**Escherichia coli rlmN Dual-specificity RNA methyltransferase RlmN**

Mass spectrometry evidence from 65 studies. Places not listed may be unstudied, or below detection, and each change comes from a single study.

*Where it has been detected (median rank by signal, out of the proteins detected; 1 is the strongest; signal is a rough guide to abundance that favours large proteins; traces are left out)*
• cultured cells (Escherichia coli with Escherichia virus T7); #330 of 2700 (1 study)
• cultured cells (Escherichia coli with Escherichia phage hildybeyeler); #640 of 2400 (1 study)
• biofilm; #740 of 2100 (2 studies, 440 to 1000)
• cultured cells (Escherichia coli with Piromyces finnis); #650 of 1600 (1 study)
• cultured cells; #750 of 1900 (48 studies, middle half 500 to 890)
• cultured cells (Escherichia coli with Eggerthella lenta); #660 of 1300 (1 study)
• adhered cells; #630 of 950 (1 study)
• biofilm (Proteus mirabilis with Escherichia coli); #3000 of 5300 (1 study)
• biofilm (Proteus mirabilis with Escherichia coli with Enterococcus faecalis); #3100 of 5700 (1 study)

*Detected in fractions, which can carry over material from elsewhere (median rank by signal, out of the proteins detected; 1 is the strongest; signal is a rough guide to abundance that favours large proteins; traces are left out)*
• cultured cells, OOPS interphase; #110 of 1100 (1 study)
• cultured cells, membrane vesicles, gradient fraction 2; #130 of 760 (1 study)
• cultured cells, membrane vesicles, gradient fraction 11; #310 of 1900 (1 study)
• cultured cells, insoluble fraction; #250 of 1100 (1 study)
• cultured cells, membrane vesicles, gradient fraction 3; #300 of 1600 (1 study)
• cultured cells, 50S ribosomal particles; #230 of 860 (1 study)
• cultured cells, membrane vesicles; #320 of 1500 (1 study)
• cultured cells, membrane vesicles, gradient fraction 8; #360 of 2000 (1 study)
• cultured cells, membranes; #380 of 2000 (1 study)
• cultured cells, membrane vesicles, gradient fraction 7; #390 of 2000 (1 study)
• cultured cells, 40S particles; #280 of 1000 (1 study)
• cultured cells, 20S particles; #310 of 1100 (1 study)
• cultured cells, membrane vesicles, gradient fraction 6; #410 of 2000 (1 study)
• cultured cells, protein aggregates; #460 of 2400 (1 study)
• cultured cells, membrane vesicles, gradient fraction 5; #460 of 2000 (1 study)
• cultured cells, membrane vesicles, gradient fraction 4; #450 of 2000 (1 study)

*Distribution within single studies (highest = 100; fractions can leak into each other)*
• fractions of cultured cells: membrane vesicles, gradient fraction 2 100, membrane vesicles, gradient fraction 3 78, membrane vesicles, gradient fraction 11 71, membrane vesicles, gradient fraction 8 67, down to membrane vesicles, gradient fraction 5 55

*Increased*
• periplasmic hGH production (OmpA signal peptide) vs empty vector — Escherichia coli W3110 Δrha cells carrying a rhamnose-inducible expression vector, grown in LB — 2.6-fold (n=3)
• aerobic vs anaerobic growth, wild type — uropathogenic Escherichia coli CFT073 cells grown in MOPS glucose minimal medium — 1.6-fold (n=3)
• aerobic vs anaerobic growth, wild type — Escherichia coli K-12 MG1655 cells grown in MOPS glucose minimal medium — 1.7-fold (n=3)
• 90 min outgrowth vs stationary phase (0 min) — Escherichia coli K-12 cells growing in LB — 23-fold (n=2)
• reduced CM-AMP1 (sub-lethal) vs untreated — Escherichia coli K-12 cultures — 2.7-fold (n=5)
• nitroxoline-resistant mutant M10 vs wild type — Escherichia coli ATCC 25922 grown to early stationary phase in Mueller-Hinton broth — 2.3-fold (n=4)
• tusA deletion vs wild type — Escherichia coli BW25113 cells grown anaerobically in LB with nitrate — 1.7-fold (n=3)
• mnmA deletion vs wild type — Escherichia coli BW25113 cells grown anaerobically in LB with nitrate — 1.8-fold (n=3)
• corramycin (0.125x MIC) vs DMSO — Escherichia coli ATCC 25922 cells grown in LB to early stationary phase — 1.8-fold (n=4)
• glucose plus casamino acids vs glucose only, wild type — Escherichia coli BW25113 cells grown in M9 minimal medium — 1.7-fold (n=3)
• glucose plus casamino acids vs glucose only, argR deletion — Escherichia coli BW25113 cells grown in M9 minimal medium — 1.6-fold (n=3)
• glucose plus casamino acids vs glucose only, strain LY177 — Escherichia coli cells grown in M9 minimal medium — 1.6-fold (n=3)

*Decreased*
• editing-deficient IleRS vs wild-type IleRS, both with clpB deletion and norvaline added — Escherichia coli K-12 cells — 1.8-fold (n=4)
• valine added vs no addition, editing-deficient IleRS with clpB deletion — Escherichia coli K-12 cells — 1.5-fold (n=4)
• norvaline added vs no addition, editing-deficient IleRS with clpB deletion — Escherichia coli K-12 cells — 1.8-fold (n=4)
• carbon starvation (4 h in M9 salts without carbon) vs exponential growth in LB — Escherichia coli K-12 cultures grown in LB — 3.7-fold (n=2)
• early stationary phase vs exponential phase — Escherichia coli K-12 DH5α cells grown in M9LB medium — 1.9-fold (n=3)
• hfq deletion vs wild type — Escherichia coli K-12 MG1655 cells grown in Gutnick minimal medium and nitrogen-starved for 24 h — 1.5-fold (n=3)
• K4M* strain vs K4e parental strain — engineered formatotrophic Escherichia coli K4 strains — 4-fold (n=3)
• evolved K4Me1 vs K4e parental strain — engineered formatotrophic Escherichia coli K4 strains — 10-fold (n=3)
• evolved K4Me2 vs K4e parental strain — engineered formatotrophic Escherichia coli K4 strains — 5.4-fold (n=3)
• Resc4 expression vs natural metC expression — soluble fraction of E. coli delta metC cells grown in minimal medium to stationary phase — 2.3-fold (n=3)

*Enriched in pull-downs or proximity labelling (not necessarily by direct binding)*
• probe A-PM-P2 50 µM vs DMSO — probe-labelled Escherichia coli K-12 cells, avidin pull-down — 5.2-fold (n=4)
• phosphohistidine analog probe pull-down vs methyl control probe pull-down — photoaffinity probe streptavidin pull-downs from Escherichia coli K-12 lysate — 4.7-fold (n=3)